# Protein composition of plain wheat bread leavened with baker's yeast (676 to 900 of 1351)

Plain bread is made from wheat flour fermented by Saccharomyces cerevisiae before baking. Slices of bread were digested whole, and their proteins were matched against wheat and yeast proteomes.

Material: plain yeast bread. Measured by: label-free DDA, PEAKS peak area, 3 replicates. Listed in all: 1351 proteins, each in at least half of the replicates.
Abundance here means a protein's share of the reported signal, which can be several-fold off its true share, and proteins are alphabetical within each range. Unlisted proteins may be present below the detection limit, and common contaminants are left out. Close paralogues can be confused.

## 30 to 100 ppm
• CFC21_011326 – Prefoldin subunit 5 from Triticum aestivum
• CFC21_068063 – Uncharacterized protein from Triticum aestivum
• CFC21_091778 – Delta-aminolevulinic acid dehydratase from Triticum aestivum
• COF1 – Cofilin from Saccharomyces cerevisiae
• LOC123046801 – RRM domain-containing protein from Triticum aestivum
• LOC123082299 – Bifunctional inhibitor/plant lipid transfer protein/seed storage helical domain-containing protein from Triticum aestivum
• LSC1 – Succinate--CoA ligase [ADP-forming] subunit alpha, mitochondrial from Saccharomyces cerevisiae
• SBA1 – Co-chaperone protein SBA1 from Saccharomyces cerevisiae
• TUF1 – Elongation factor Tu, mitochondrial from Saccharomyces cerevisiae
• YMR226C – NADP-dependent 3-hydroxy acid dehydrogenase from Saccharomyces cerevisiae
• YNL208W – Uncharacterized protein YNL208W from Saccharomyces cerevisiae

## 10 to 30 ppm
• A0A3B5XWM4 – Acyl-coenzyme A oxidase 4 peroxisomal from Triticum aestivum
• A0A3B5Y052 – Knottin scorpion toxin-like domain-containing protein from Triticum aestivum
• A0A3B5YSY9 – Carboxypeptidase from Triticum aestivum
• A0A3B6B623 – D-3-phosphoglycerate dehydrogenase from Triticum aestivum
• A0A3B6TB89 – BAG domain-containing protein from Triticum aestivum
• ABF2 – ARS-binding factor 2, mitochondrial from Saccharomyces cerevisiae
• ACC1 – Acetyl-CoA carboxylase from Saccharomyces cerevisiae
• ADE1 – Phosphoribosylaminoimidazole-succinocarboxamide synthase from Saccharomyces cerevisiae
• ADE13 – Adenylosuccinate lyase from Saccharomyces cerevisiae
• ADH3 – Alcohol dehydrogenase 3, mitochondrial from Saccharomyces cerevisiae
• ARC1 – tRNA-aminoacylation cofactor ARC1 from Saccharomyces cerevisiae
• ARG1 – Argininosuccinate synthase from Saccharomyces cerevisiae
• ARG4 – Argininosuccinate lyase from Saccharomyces cerevisiae
• ARO8 – Aromatic/aminoadipate aminotransferase 1 from Saccharomyces cerevisiae
• BDH1 – (R,R)-butanediol dehydrogenase from Saccharomyces cerevisiae
• BMH2 – Protein BMH2 from Saccharomyces cerevisiae
• CAM1 – Elongation factor 1-gamma 1 from Saccharomyces cerevisiae
• CAMPLR22A2D_LOCUS1134 – Cysteine proteinase inhibitor from Triticum aestivum
• CAMPLR22A2D_LOCUS1442 – Genome assembly chromosome: II from Triticum aestivum
• CAMPLR22A2D_LOCUS2138 – Genome assembly chromosome: II from Triticum aestivum
• CAMPLR22A2D_LOCUS2816 – Genome assembly chromosome: II from Triticum aestivum
• CAMPLR22A2D_LOCUS2925 – ATP synthase subunit d mitochondrial from Triticum aestivum
• CAMPLR22A2D_LOCUS3102 – Endoglucanase from Triticum aestivum
• CCP1 – Cytochrome c peroxidase, mitochondrial from Saccharomyces cerevisiae
• CFC21_007542 – RRM domain-containing protein from Triticum aestivum
• CFC21_008226 – protein-synthesizing GTPase from Triticum aestivum
• CFC21_009626 – Gliadin/avenin-like seed protein from Triticum aestivum
• CFC21_009750 – Knottin scorpion toxin-like domain-containing protein from Triticum aestivum
• CFC21_009914 – Chymotrypsin inhibitor-2 from Triticum aestivum
• CFC21_010686 – methenyltetrahydrofolate cyclohydrolase from Triticum aestivum
• CFC21_011093 – RanBD1 domain-containing protein from Triticum aestivum
• CFC21_012134 – Uncharacterized protein from Triticum aestivum
• CFC21_016044 – Translation elongation factor EF1B beta/delta subunit guanine nucleotide exchange domain-containing protein from Triticum aestivum
• CFC21_016226 – Succinate--CoA ligase from Triticum aestivum
• CFC21_016442 – UspA domain-containing protein from Triticum aestivum
• CFC21_017203 – oxoglutarate dehydrogenase (succinyl-transferring) from Triticum aestivum
• CFC21_017906 – MI domain-containing protein from Triticum aestivum
• CFC21_019128 – AAA+ ATPase domain-containing protein from Triticum aestivum
• CFC21_020295 – Knottin scorpion toxin-like domain-containing protein from Triticum aestivum
• CFC21_021450 – oxoglutarate dehydrogenase (succinyl-transferring) from Triticum aestivum
• CFC21_023868 – NADH:flavin oxidoreductase/NADH oxidase N-terminal domain-containing protein from Triticum aestivum
• CFC21_024218 – MI domain-containing protein from Triticum aestivum
• CFC21_025883 – UspA domain-containing protein from Triticum aestivum
• CFC21_027553 – GH18 domain-containing protein from Triticum aestivum
• CFC21_029865 – Enoyl reductase (ER) domain-containing protein from Triticum aestivum
• CFC21_032888 – chitinase from Triticum aestivum
• CFC21_033002 – Peroxidase from Triticum aestivum
• CFC21_033745 – PB1 domain-containing protein from Triticum aestivum
• CFC21_035140 – Uncharacterized protein from Triticum aestivum
• CFC21_038018 – Peptidase A1 domain-containing protein from Triticum aestivum
• CFC21_038415 – Peroxidase from Triticum aestivum
• CFC21_040828 – Single-stranded DNA binding protein Ssb-like OB fold domain-containing protein from Triticum aestivum
• CFC21_041054 – 26s proteasome non-ATPase regulatory subunit from Triticum aestivum
• CFC21_041242 – Uncharacterized protein from Triticum aestivum
• CFC21_042134 – Proteasome subunit alpha type from Triticum aestivum
• CFC21_043252 – Carbohydrate kinase PfkB domain-containing protein from Triticum aestivum
• CFC21_044244 – Glucan endo-1 3-beta-D-glucosidase from Triticum aestivum
• CFC21_045973 – Translocon-associated protein subunit beta from Triticum aestivum
• CFC21_046565 – DJ-1/PfpI domain-containing protein from Triticum aestivum
• CFC21_047432 – Protein SGT1 homolog from Triticum aestivum
• CFC21_047578 – Ribokinase from Triticum aestivum
• CFC21_047884 – Uncharacterized protein from Triticum aestivum
• CFC21_048447 – Tubulin beta chain from Triticum aestivum
• CFC21_049324 – Dolichyl-diphosphooligosaccharide--protein glycosyltransferase subunit 2 from Triticum aestivum
• CFC21_049564 – Knottin scorpion toxin-like domain-containing protein from Triticum aestivum
• CFC21_050069 – Pyrroline-5-carboxylate reductase from Triticum aestivum
• CFC21_050610 – NAD-dependent epimerase/dehydratase domain-containing protein from Triticum aestivum
• CFC21_050877 – Tetratricopeptide repeat protein 38 from Triticum aestivum
• CFC21_051460 – Heat shock protein 70 from Triticum aestivum
• CFC21_051736 – SHSP domain-containing protein from Triticum aestivum
• CFC21_051794 – UDP-glucuronate decarboxylase from Triticum aestivum
• CFC21_052148 – Cupin type-1 domain-containing protein from Triticum aestivum
• CFC21_052323 – Protein transport protein SEC23 from Triticum aestivum
• CFC21_052455 – CCT-theta from Triticum aestivum
• CFC21_052816 – Alcohol dehydrogenase ADH1A from Triticum aestivum
• CFC21_053488 – eRF1 domain-containing protein from Triticum aestivum
• CFC21_055389 – Bifunctional inhibitor/plant lipid transfer protein/seed storage helical domain-containing protein from Triticum aestivum
• CFC21_055414 – 6-phosphogluconate dehydrogenase decarboxylating from Triticum aestivum
• CFC21_058101 – SHSP domain-containing protein from Triticum aestivum
• CFC21_058839 – alanine--glyoxylate transaminase from Triticum aestivum
• CFC21_060102 – 5-methyltetrahydropteroyltriglutamate--homocysteine S-methyltransferase from Triticum aestivum
• CFC21_060148 – RRM domain-containing protein from Triticum aestivum
• CFC21_060692 – dihydrolipoyllysine-residue succinyltransferase from Triticum aestivum
• CFC21_061153 – Non-specific lipid-transfer protein from Triticum aestivum
• CFC21_061524 – UDP-arabinopyranose mutase from Triticum aestivum
• CFC21_062103 – VOC domain-containing protein from Triticum aestivum
• CFC21_063093 – Chaperonin CPN60-2 mitochondrial from Triticum aestivum
• CFC21_063328 – Glycosyltransferase 61 catalytic domain-containing protein from Triticum aestivum
• CFC21_065019 – Actin from Triticum aestivum
• CFC21_065446 – Protein phosphatase 2A structural subunit from Triticum aestivum
• CFC21_065843 – Aspartyl aminopeptidase from Triticum aestivum
• CFC21_066139 – Oil body-associated protein 1A from Triticum aestivum
• CFC21_066531 – 60S ribosomal protein L32 from Triticum aestivum
• CFC21_067907 – Succinate dehydrogenase [ubiquinone] flavoprotein subunit mitochondrial from Triticum aestivum
• CFC21_068824 – Uncharacterized protein from Triticum aestivum
• CFC21_069623 – SMP domain-containing protein from Triticum aestivum
• CFC21_072153 – Eukaryotic translation initiation factor 3 subunit E from Triticum aestivum
• CFC21_072354 – 60S ribosomal protein L32 from Triticum aestivum
• CFC21_072418 – Proteasome subunit beta from Triticum aestivum
• CFC21_073636 – aspartate-semialdehyde dehydrogenase from Triticum aestivum
• CFC21_073837 – 40S ribosomal protein S12 from Triticum aestivum
• CFC21_074111 – DUF569 domain-containing protein from Triticum aestivum
• CFC21_074351 – ADP-ribosylation factor from Triticum aestivum
• CFC21_074515 – NAD(P)-binding domain-containing protein from Triticum aestivum
• CFC21_075080 – NAD-dependent epimerase/dehydratase domain-containing protein from Triticum aestivum
• CFC21_075178 – Pectinesterase inhibitor domain-containing protein from Triticum aestivum
• CFC21_077263 – UBC core domain-containing protein from Triticum aestivum
• CFC21_078123 – SHSP domain-containing protein from Triticum aestivum
• CFC21_078299 – Alpha-mannosidase from Triticum aestivum
• CFC21_080072 – Lysine--tRNA ligase from Triticum aestivum
• CFC21_080232 – RNA helicase from Triticum aestivum
• CFC21_082706 – T-complex protein 1 subunit eta from Triticum aestivum
• CFC21_083100 – S-adenosylmethionine synthase from Triticum aestivum
• CFC21_083856 – Aconitase A/isopropylmalate dehydratase small subunit swivel domain-containing protein from Triticum aestivum
• CFC21_083911 – Uncharacterized protein from Triticum aestivum
• CFC21_084847 – Ribosomal protein L35A from Triticum aestivum
• CFC21_084962 – Cytochrome b5 heme-binding domain-containing protein from Triticum aestivum
• CFC21_087119 – Proteasome subunit alpha type from Triticum aestivum
• CFC21_087171 – Calnexin from Triticum aestivum
• CFC21_088051 – Vacuolar proton pump subunit B from Triticum aestivum
• CFC21_089301 – peptidylprolyl isomerase from Triticum aestivum
• CFC21_089848 – protein-serine/threonine phosphatase from Triticum aestivum
• CFC21_091260 – Uncharacterized protein from Triticum aestivum
• CFC21_091473 – Eukaryotic translation initiation factor 3 subunit F from Triticum aestivum
• CFC21_093316 – Peptidase M20 dimerisation domain-containing protein from Triticum aestivum
• CFC21_096733 – FAD/NAD(P)-binding domain-containing protein from Triticum aestivum
• CFC21_097084 – Ubiquitin receptor RAD23 from Triticum aestivum
• CFC21_097657 – Pyruvate dehydrogenase E1 component subunit beta from Triticum aestivum
• CFC21_097746 – Proteasome subunit alpha type from Triticum aestivum
• CFC21_098055 – 60S ribosomal protein L34 from Triticum aestivum
• CFC21_098424 – HMA domain-containing protein from Triticum aestivum
• CFC21_102371 – Caffeoyl-CoA O-methyltransferase from Triticum aestivum
• CFC21_102667 – STI1/HOP DP domain-containing protein from Triticum aestivum
• CFC21_103311 – Carbohydrate kinase PfkB domain-containing protein from Triticum aestivum
• CFC21_106404 – Sucrose:sucrose 1-fructosyltransferase from Triticum aestivum
• CFC21_106476 – Pectate lyase superfamily protein domain-containing protein from Triticum aestivum
• CFC21_106900 – Acid phosphatase from Triticum aestivum
• CFC21_107399 – Ubiquitin-like modifier-activating enzyme 5 from Triticum aestivum
• CFC21_108038 – Aldose 1-epimerase from Triticum aestivum
• CFC21_108142 – Alpha/beta hydrolase fold-3 domain-containing protein from Triticum aestivum
• CFC21_108649 – AB hydrolase-1 domain-containing protein from Triticum aestivum
• CFC21_109002 – peptidylprolyl isomerase from Triticum aestivum
• CFC21_109033 – Sulfite oxidase from Triticum aestivum
• CFC21_109079 – glycine--tRNA ligase from Triticum aestivum
• CFC21_109219 – dihydroxy-acid dehydratase from Triticum aestivum
• CFC21_109429 – TMPIT-like protein from Triticum aestivum
• CFC21_109742 – Abscisic acid receptor 9 from Triticum aestivum
• CFC21_109999 – Enoyl-[acyl-carrier-protein] reductase (NADH) from Triticum aestivum
• CFC21_112551 – Eukaryotic translation initiation factor 4B1 from Triticum aestivum
• CPR6 – Peptidyl-prolyl cis-trans isomerase CPR6 from Saccharomyces cerevisiae
• CYS3 – Cystathionine gamma-lyase from Saccharomyces cerevisiae
• DAK1 – Dihydroxyacetone kinase 1 from Saccharomyces cerevisiae
• DPM1 – Dolichol-phosphate mannosyltransferase from Saccharomyces cerevisiae
• DUG1 – Cys-Gly metallodipeptidase DUG1 from Saccharomyces cerevisiae
• EIF6 – Eukaryotic translation initiation factor 6 from Triticum aestivum
• ERG10 – Acetyl-CoA acetyltransferase from Saccharomyces cerevisiae
• GCD11 – Eukaryotic translation initiation factor 2 subunit gamma from Saccharomyces cerevisiae
• GCY1 – Glycerol 2-dehydrogenase (NADP(+)) from Saccharomyces cerevisiae
• GPH1 – Glycogen phosphorylase from Saccharomyces cerevisiae
• GRE3 – NADPH-dependent aldose reductase GRE3 from Saccharomyces cerevisiae
• GRS1 – Glycine--tRNA ligase 1, mitochondrial from Saccharomyces cerevisiae
• GUT2 – Glycerol-3-phosphate dehydrogenase, mitochondrial from Saccharomyces cerevisiae
• hir1 – Hypersensitive response protein from Triticum aestivum
• HNT1 – Adenosine 5'-monophosphoramidase HNT1 from Saccharomyces cerevisiae
• HSP42 – Heat shock protein 42 from Saccharomyces cerevisiae
• IDP1 – Isocitrate dehydrogenase [NADP], mitochondrial from Saccharomyces cerevisiae
• LOC123044889 – 2-oxoadipate dioxygenase/decarboxylase from Triticum aestivum
• LOC123045681 – Prohibitin from Triticum aestivum
• LOC123048197 – Uncharacterized protein from Triticum aestivum
• LOC123063029 – Obg-like ATPase 1 from Triticum aestivum
• LOC123065052 – Nucleosome assembly protein from Triticum aestivum
• LOC123065360 – Ribosomal eL28/Mak16 domain-containing protein from Triticum aestivum
• LOC123087095 – NADH dehydrogenase [ubiquinone] iron-sulfur protein 1 mitochondrial from Triticum aestivum
• LOC123098844 – Dolichyl-diphosphooligosaccharide--protein glycosyltransferase subunit 1 from Triticum aestivum
• LOC123103210 – E1 ubiquitin-activating enzyme from Triticum aestivum
• LOC123127922 – Glutathione peroxidase from Triticum aestivum
• LOC123156779 – T-complex protein 1 subunit alpha from Triticum aestivum
• LOC123157118 – Cytochrome c domain-containing protein from Triticum aestivum
• LOC123158361 – K Homology domain-containing protein from Triticum aestivum
• LOC123182954 – ATP synthase subunit beta from Triticum aestivum
• LOC123183423 – RNA helicase from Triticum aestivum
• LOC543421 – HSP17 from Triticum aestivum
• LOC780589 – V-type proton ATPase catalytic subunit A from Triticum aestivum
• LSC2 – Succinate--CoA ligase [ADP-forming] subunit beta, mitochondrial from Saccharomyces cerevisiae
• LYS1 – Saccharopine dehydrogenase [NAD(+), L-lysine-forming] from Saccharomyces cerevisiae
• MET10 – Sulfite reductase [NADPH] flavoprotein component from Saccharomyces cerevisiae
• NDE1 – External NADH-ubiquinone oxidoreductase 1, mitochondrial from Saccharomyces cerevisiae
• NDI1 – Rotenone-insensitive NADH-ubiquinone oxidoreductase, mitochondrial from Saccharomyces cerevisiae
• NPL3 – Serine/arginine (SR)-type shuttling mRNA binding protein NPL3 from Saccharomyces cerevisiae
• PBI2 – Protease B inhibitor 2 from Saccharomyces cerevisiae
• PDA1 – Pyruvate dehydrogenase E1 component subunit alpha, mitochondrial from Saccharomyces cerevisiae
• PDC6 – Pyruvate decarboxylase isozyme 3 from Saccharomyces cerevisiae
• PET10 – Protein PET10 from Saccharomyces cerevisiae
• PFK1 – ATP-dependent 6-phosphofructokinase subunit alpha from Saccharomyces cerevisiae
• PYC1 – Pyruvate carboxylase 1 from Saccharomyces cerevisiae
• RNR2 – Ribonucleoside-diphosphate reductase small chain 1 from Saccharomyces cerevisiae
• RPL30 – Large ribosomal subunit protein eL30 from Saccharomyces cerevisiae
• RPL32 – Large ribosomal subunit protein eL32 from Saccharomyces cerevisiae
• RPP2B – Large ribosomal subunit protein P2B from Saccharomyces cerevisiae
• RPS23B – Small ribosomal subunit protein uS12B from Saccharomyces cerevisiae
• SAC6 – Fimbrin from Saccharomyces cerevisiae
• SEC53 – Phosphomannomutase from Saccharomyces cerevisiae
• SER3 – D-3-phosphoglycerate dehydrogenase 1 from Saccharomyces cerevisiae
• SGT2 – Small glutamine-rich tetratricopeptide repeat-containing protein 2 from Saccharomyces cerevisiae
• SSZ1 – Ribosome-associated complex subunit SSZ1 from Saccharomyces cerevisiae
• SUI1 – Eukaryotic translation initiation factor eIF-1 from Saccharomyces cerevisiae
• TIM9 – Mitochondrial import inner membrane translocase subunit TIM9 from Saccharomyces cerevisiae
• TPM1 – Tropomyosin-1 from Saccharomyces cerevisiae
• VMA10 – V-type proton ATPase subunit G from Saccharomyces cerevisiae
• Xip-III – Xylanase inhibitor XIP-III from Triticum aestivum
• YGP1 – Protein YGP1 from Saccharomyces cerevisiae
• YNL134C – Uncharacterized protein YNL134C from Saccharomyces cerevisiae
• YPR127W – Putative pyridoxal reductase from Saccharomyces cerevisiae
• ZFN1 – Zinc finger protein from Triticum aestivum